## Vitis vinifera Cell division cycle protein 48-like (VIT_08s0040g01480) [D7TQP5]

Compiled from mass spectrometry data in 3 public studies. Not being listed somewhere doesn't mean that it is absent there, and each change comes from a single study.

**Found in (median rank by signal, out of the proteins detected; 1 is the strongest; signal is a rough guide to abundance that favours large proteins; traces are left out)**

- young leaf (Vitis vinifera with Grapevine red blotch virus) — rank 150 of 2400 (1 study)
- berry skin — rank 100 of 1000 (1 study)
- young leaf — rank 170 of 2400 (1 study)
- leaf (Vitis vinifera with Grapevine red blotch virus) — rank 210 of 3000 (1 study)
- berry skin (Vitis vinifera with Vitis berlandieri with Vitis riparia) — rank 130 of 1000 (1 study)
- leaf — rank 220 of 2900 (1 study)
- berry mesocarp — rank 190 of 1400 (1 study)
- leaf petiole (Vitis vinifera with Grapevine red blotch virus) — rank 340 of 4000 (1 study)
- berry skin (Vitis vinifera with Vitis labrusca) — rank 250 of 820 (1 study)
- leaf petiole — rank 750 of 3900 (1 study)

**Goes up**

- Grapevine red blotch virus infection vs non-infected — leaf petioles of field-grown Gamay grapevines — 2.8x (n=3)

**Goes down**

- veraison vs pre-veraison — berry mesocarp of Niagara Rosada grapevine — 1.8x (n=3)
- post-veraison vs pre-veraison — berry mesocarp of Niagara Rosada grapevine — 2.4x (n=3)